# NSA2, Ribosome biogenesis protein NSA2 homolog in Homo sapiens (entries 1 to 212 of 637)

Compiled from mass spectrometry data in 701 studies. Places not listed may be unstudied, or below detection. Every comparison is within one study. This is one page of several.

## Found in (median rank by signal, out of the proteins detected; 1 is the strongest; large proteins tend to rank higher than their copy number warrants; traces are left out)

SK-MEL-147 cells	rank 910 of 8000 (1 study)
BLM cells	rank 950 of 7700 (1 study)
PEO1 cells	rank 1000 of 6300 (1 study)
A431 cells	rank 1200 of 8000 (2 studies, 820 to 1500)
PSN1 cells	rank 1200 of 8900 (1 study)
SK-MEL-2 cells	rank 1100 of 6600 (1 study)
Flp-In 293 cells	rank 1200 of 7700 (1 study)
QBI-293 cells	rank 1200 of 7000 (1 study)
HMC3 cells	rank 1300 of 8100 (2 studies, 940 to 1600)
OV231 cells	rank 1200 of 7200 (1 study)
OE33 cells	rank 1100 of 5500 (1 study)
T-REx-293 cells	rank 1300 of 7100 (2 studies, 730 to 1900)
H460 cells	rank 1100 of 4800 (2 studies, 960 to 1200)
colon cancer cells	rank 1200 of 6100 (1 study)
HEK293 Flp-In cells	rank 1500 of 8400 (1 study)
293T cells (Homo sapiens with Severe acute respiratory syndrome coronavirus 2)	rank 1500 of 7600 (1 study)
glioma stem cells	rank 1500 of 7000 (3 studies, 1200 to 2200)
fibroblasts (Homo sapiens with Human betaherpesvirus 5)	rank 1500 of 6900 (1 study)
Huh7 cells (Homo sapiens with MERS coronavirus)	rank 1500 of 6900 (1 study)
Flp-In T-REx 293 cells	rank 1700 of 8300 (1 study)
MelJuSo cells	rank 1300 of 5000 (2 studies, 1000 to 1600)
ES-2 cells	rank 1300 of 4800 (1 study)
HSC-6 cells	rank 1100 of 3200 (1 study)
SK-N-BE(2)-C cells	rank 1300 of 4700 (1 study)
NCI-H660 cells	rank 1800 of 9500 (1 study)
A375 cells	rank 1500 of 6100 (11 studies, middle half 1400 to 2000)
HD-MB03 cells	rank 1300 of 4300 (2 studies, 740 to 1800)
KYSE-270 cells	rank 1700 of 8300 (1 study)
SK-MEL-239 cells	rank 1300 of 4700 (1 study)
H1299 cells	rank 1500 of 5900 (2 studies, 1400 to 1600)
OCI-AML3 cells	rank 1300 of 4300 (3 studies, 1200 to 2400)
CD4+ T cells	rank 1700 of 7700 (2 studies, 1200 to 2200)
cholangiocytes	rank 1700 of 7500 (1 study)
RD cells	rank 1800 of 7700 (2 studies, 1100 to 2400)
AC16 cells (Homo sapiens with Severe acute respiratory syndrome coronavirus 2)	rank 1300 of 4400 (1 study)
MD55A3 cells	rank 1800 of 7700 (1 study)
SK-N-BE(2) cells (Homo sapiens with Human alphaherpesvirus 3)	rank 1500 of 5600 (1 study)
SK-N-BE(2) cells	rank 1500 of 5600 (1 study)
embryonic stem cells	rank 1700 of 7100 (6 studies, 1200 to 3100)
imBMEP-A cells	rank 1200 of 3500 (1 study)
OMM2.3 cells	rank 1200 of 3300 (1 study)
SCC-25 cells	rank 1200 of 3300 (1 study)
trophectoderm-like cells	rank 2000 of 8600 (1 study)
pluripotent stem cells	rank 1600 of 5600 (1 study)
Huh7 cells	rank 1800 of 7400 (9 studies, middle half 1300 to 2200)
Huh7 cells (Homo sapiens with Severe acute respiratory syndrome coronavirus 2)	rank 1600 of 5900 (2 studies, 1400 to 1800)
1321N1 cells	rank 2200 of 11000 (1 study)
HEL cells	rank 1600 of 5500 (1 study)
induced pluripotent stem cells	rank 1800 of 7300 (17 studies, middle half 1600 to 2600)
DU145 cells	rank 1700 of 6200 (2 studies, 1400 to 2000)
SW620 cells	rank 1800 of 6700 (4 studies, 1600 to 2900)
HEK293T cells	rank 1700 of 5800 (33 studies, middle half 1200 to 2400)
A549 cells (Homo sapiens with Influenza A virus)	rank 2000 of 8600 (3 studies, 1100 to 2100)
fibroblasts	rank 1900 of 7300 (3 studies, 880 to 4700)
A2780 cells	rank 1900 of 7300 (3 studies, 1700 to 2100)
LP-1 cells	rank 2000 of 8100 (1 study)
LPS141 cells	rank 1800 of 6600 (1 study)
HEK293 cells	rank 1800 of 6600 (39 studies, middle half 1300 to 2400)
RCC4 cells	rank 1800 of 6300 (1 study)
LNCaP cells	rank 1800 of 6100 (6 studies, 560 to 3200)
HEK293T cells (Homo sapiens with Severe acute respiratory syndrome coronavirus 2)	rank 1600 of 5200 (1 study)
EGI-1 cells	rank 1700 of 5800 (1 study)
KM12 cells	rank 1700 of 5500 (2 studies, 680 to 2700)
JHOC-5 cells	rank 1900 of 6900 (2 studies, 1700 to 2100)
Calu-3 cells	rank 2000 of 7400 (2 studies, 1300 to 2600)
low-grade serous ovarian carcinoma cell lines	rank 1700 of 5500 (1 study)
MFM223 and MDA-MB-231 cells	rank 2000 of 6900 (1 study)
Caco-2 cells	rank 1800 of 5900 (2 studies, 1600 to 2000)
293T cells	rank 1700 of 5400 (2 studies, 1400 to 2100)
HL-60 cells	rank 1800 of 5500 (4 studies, 1400 to 3200)
A375R cells	rank 1800 of 5600 (1 study)
N/TERT-1 keratinocytes	rank 2000 of 6900 (1 study)
SK-MEL-28 cells	rank 2000 of 7000 (2 studies, 1100 to 2900)
MM.1S cells	rank 1900 of 6400 (6 studies, 1400 to 3700)
Caco-2 cells (Homo sapiens with Severe acute respiratory syndrome coronavirus 2)	rank 1700 of 4900 (3 studies, 1300 to 1900)
Kasumi-1 cells	rank 1800 of 5200 (2 studies, 1200 to 2300)
K562 cells	rank 1900 of 6200 (19 studies, middle half 1800 to 2500)
NCI-H1568 cells	rank 2100 of 7200 (1 study)
H441 cells	rank 2200 of 7600 (3 studies, 1200 to 2300)
NCI-H1975 cells	rank 1800 of 5500 (2 studies, 1600 to 2000)
1BR3-hTERT cells	rank 2100 of 7400 (1 study)
TIG-3 cells	rank 2000 of 6700 (1 study)
cultured cancer cells	rank 2300 of 8300 (1 study)
brain endothelial cells	rank 2300 of 8500 (1 study)
HCT116 cells	rank 1900 of 5700 (28 studies, middle half 1600 to 2300)
A549 cells	rank 2000 of 6500 (22 studies, middle half 1500 to 2700)
SNU-C5 cells (Homo sapiens with Escherichia coli)	rank 2400 of 9100 (1 study)
HMy2.C1R cells	rank 2200 of 7700 (1 study)
proximal tubular epithelial cells	rank 2000 of 6400 (1 study)
mesenchymal stem cells	rank 2200 of 7200 (2 studies, 2000 to 2300)
HAP1 cells	rank 2200 of 7100 (10 studies, middle half 1500 to 2500)
HK-2 cells (Homo sapiens with Severe acute respiratory syndrome coronavirus 2)	rank 1700 of 4300 (1 study)
OVCAR-3 cells	rank 2400 of 8700 (2 studies, 1900 to 2900)
colorectal cancer organoids	rank 2100 of 6400 (1 study)
A549 cells (Homo sapiens with Severe acute respiratory syndrome coronavirus 2)	rank 2000 of 6000 (2 studies, 1300 to 2700)
MCF-7 cells	rank 2100 of 6400 (21 studies, middle half 1700 to 3000)
OPM-2 cells	rank 2300 of 8100 (1 study)
SNU-423 cells	rank 2100 of 6600 (1 study)
RKO cells	rank 2000 of 5900 (7 studies, 1300 to 4000)
neuroblastoma cells	rank 1400 of 2700 (2 studies, 700 to 2000)
blastocyst	rank 2000 of 5800 (1 study)
IGROV1 cells	rank 1900 of 5200 (1 study)
A549-ACE2 cells	rank 2000 of 5700 (3 studies, 1700 to 2600)
SNU-C5 cells	rank 2400 of 8000 (1 study)
neural progenitor cells	rank 2300 of 7300 (3 studies, 1300 to 2400)
A549-ACE2 cells (Homo sapiens with Severe acute respiratory syndrome coronavirus 2)	rank 2000 of 5700 (3 studies, 1900 to 2600)
gastric cancer cell lines	rank 2300 of 7500 (1 study)
A549-ACE2 cells (Homo sapiens with Severe acute respiratory syndrome-related coronavirus)	rank 2000 of 5700 (1 study)
MO3.13 cells	rank 1500 of 3200 (1 study)
iPSC-derived dopaminergic neurons	rank 2500 of 8800 (1 study)
U-87 MG cells	rank 2400 of 7900 (2 studies, 1400 to 3400)
OCI-AML2 cells	rank 1900 of 5200 (2 studies, 1300 to 2600)
prostate cancer cells	rank 2300 of 7100 (3 studies, 380 to 2500)
KM12L4a cells	rank 2000 of 5600 (1 study)
SK-N-SH cells (Homo sapiens with Severe acute respiratory syndrome coronavirus 2)	rank 1800 of 4600 (1 study)
aortic endothelial cells	rank 2500 of 8600 (1 study)
NCI-H23 cells	rank 2000 of 5400 (2 studies, 1200 to 2700)
MEG-01 cells	rank 2300 of 7300 (2 studies, 2200 to 2400)
HCT-15 cells	rank 2000 of 5400 (1 study)
HPAC cells	rank 2100 of 6100 (1 study)
HaCaT cells (Homo sapiens with Human alphaherpesvirus 1)	rank 2100 of 5800 (1 study)
MIA PaCa-2 cells	rank 2200 of 6100 (9 studies, middle half 1600 to 2400)
T-ALL cells	rank 2400 of 7500 (1 study)
WM239A cells	rank 2300 of 7200 (1 study)
bronchial epithelial cells	rank 1700 of 3700 (1 study)
MCF10A cells	rank 2400 of 7200 (5 studies, 1600 to 3300)
kidney endothelial cells	rank 2600 of 8500 (1 study)
AMO-1 cells	rank 1400 of 2600 (1 study)
SD-1 cells	rank 2100 of 5700 (1 study)
A431/CCKBR cells	rank 1700 of 3500 (1 study)
MDA-MB-435 cells	rank 1300 of 2000 (1 study)
Jurkat cells	rank 2200 of 6000 (12 studies, middle half 1900 to 2400)
SU.86.86 cells	rank 2500 of 7900 (1 study)
HepG2 cells	rank 2300 of 7000 (16 studies, middle half 2100 to 3000)
lung endothelial cells	rank 2600 of 8500 (1 study)
CaOV3 cells	rank 2000 of 5000 (1 study)
BE(2)-C cells	rank 2100 of 5400 (2 studies, 1900 to 2300)
H9 embryonic stem cells	rank 1900 of 4600 (1 study)
HBEC3-KT cells	rank 2000 of 4600 (1 study)
CD8+ CAR-T cells	rank 2300 of 6400 (1 study)
NIH:OVCAR-3 cells	rank 2000 of 4900 (1 study)
HT-1080 cells	rank 2100 of 5000 (5 studies, 1400 to 2700)
MEL202 R625G-DEG cells	rank 2600 of 7900 (1 study)
THP-1 cells	rank 2200 of 5900 (13 studies, middle half 1900 to 2600)
TT cells	rank 2700 of 8100 (1 study)
hTERT RPE-1 cells	rank 2600 of 7800 (2 studies, 1500 to 3700)
tumor pericytes	rank 2200 of 5600 (1 study)
SIG-M5 cells	rank 2300 of 5800 (1 study)
Calu-3 cells (Homo sapiens with Severe acute respiratory syndrome coronavirus 2)	rank 2600 of 7400 (3 studies, 1900 to 2800)
aortic smooth muscle cells	rank 2200 of 5300 (1 study)
MDA-MB-231 cells	rank 2100 of 5000 (24 studies, middle half 1800 to 2800)
SUM159PT cells	rank 2200 of 5600 (5 studies, 810 to 3000)
NCI-H2030 cells	rank 2300 of 5600 (2 studies, 2000 to 2500)
SKOV3-IP1 cells	rank 2400 of 6300 (1 study)
BT-20 cells	rank 2700 of 8100 (1 study)
BEAS-2B cells	rank 2200 of 5200 (2 studies, 1700 to 2700)
JeKo-1 cells	rank 2200 of 5500 (1 study)
Ramos cells	rank 2200 of 5500 (4 studies, 1400 to 3100)
LS174T cells	rank 2100 of 4700 (2 studies, 2000 to 2100)
BJ-5ta cells	rank 2400 of 6400 (1 study)
endothelial colony forming cells	rank 2800 of 8300 (1 study)
KM12C cells	rank 2500 of 6800 (1 study)
A549 cells (Homo sapiens with Human adenovirus C serotype 5)	rank 2300 of 5600 (1 study)
RC-K8 cells	rank 2700 of 7800 (1 study)
JSQ-3 cells	rank 1800 of 3300 (1 study)
UM-UC-3 cells	rank 2000 of 4100 (2 studies, 1900 to 2000)
H1944 cells	rank 1600 of 2700 (1 study)
Panc-1 cells	rank 2500 of 6600 (5 studies, 1700 to 3000)
RD cells (Homo sapiens with Enterovirus A71)	rank 1600 of 2600 (1 study)
liver endothelial cells	rank 2900 of 8400 (1 study)
ML-2 cells	rank 2400 of 5800 (1 study)
DAOY cells	rank 2400 of 5900 (2 studies, 2300 to 2500)
Panc 10.05 cells	rank 2300 of 5500 (1 study)
hematopoietic stem cells	rank 1900 of 3500 (1 study)
kidney organoids	rank 2000 of 4200 (1 study)
EBC-1 cells	rank 2700 of 7100 (1 study)
blood outgrowth endothelial cells	rank 2900 of 8300 (1 study)
colon organoids	rank 2700 of 7500 (1 study)
patient-derived tumoroids	rank 2600 of 6600 (1 study)
C1R cells	rank 1500 of 2200 (1 study)
iPSC-derived midbrain progenitor cells	rank 2600 of 6700 (1 study)
HaCaT cells	rank 2400 of 5800 (5 studies, 1300 to 2800)
LS1034 cells	rank 2800 of 7900 (1 study)
A1847 cells	rank 2100 of 4400 (1 study)
RPMI-8226 cells	rank 2500 of 6200 (2 studies, 2300 to 2700)
fibroblasts (Homo sapiens with human cytomegalovirus)	rank 2600 of 6600 (1 study)
MDA-MB-468 cells	rank 2600 of 6700 (3 studies, 2500 to 3300)
PC-3 and PC-3M cells	rank 1700 of 2600 (1 study)
LS180 cells	rank 3400 of 11000 (1 study)
cardiac endothelial cells	rank 3000 of 8400 (1 study)
OVSAHO cells	rank 2300 of 5000 (1 study)
OV81.2 cells	rank 2800 of 7200 (1 study)
Hs 578T cells	rank 2500 of 5600 (2 studies, 2300 to 2700)
SK-HEP-1 cells	rank 2000 of 3600 (1 study)
AGS cells	rank 2400 of 5300 (3 studies, 2000 to 3500)
THP-1 macrophages (Homo sapiens with Vaccinia virus)	rank 2800 of 7200 (1 study)
Hep3B2.1-7 cells	rank 2700 of 6600 (1 study)
U937 cells	rank 2500 of 5800 (5 studies, 2400 to 3000)
DLD-1 cells	rank 2200 of 4200 (8 studies, middle half 1600 to 2500)
AsPC-1 cells	rank 2700 of 6700 (1 study)
SK-BR-3 cells	rank 2500 of 5700 (2 studies, 2300 to 2700)
NALM-6 cells	rank 3000 of 8100 (1 study)
valve interstitial cells	rank 2900 of 7600 (1 study)
hESC-derived organoids	rank 2900 of 7200 (1 study)
CuFi-5 cells	rank 2000 of 3700 (1 study)
SeAx cells	rank 2000 of 3500 (1 study)
HUVEC	rank 2700 of 6500 (5 studies, 2400 to 3000)
OCI-Ly1 cells	rank 3000 of 7900 (1 study)
amniotic fluid cells	rank 1800 of 2700 (1 study)
U2OS cells	rank 2800 of 6700 (12 studies, middle half 2100 to 3400)
MKL-1 cells (Homo sapiens with Merkel cell polyomavirus)	rank 2100 of 3900 (1 study)
MOLM-13 cells	rank 2600 of 5800 (3 studies, 1100 to 3400)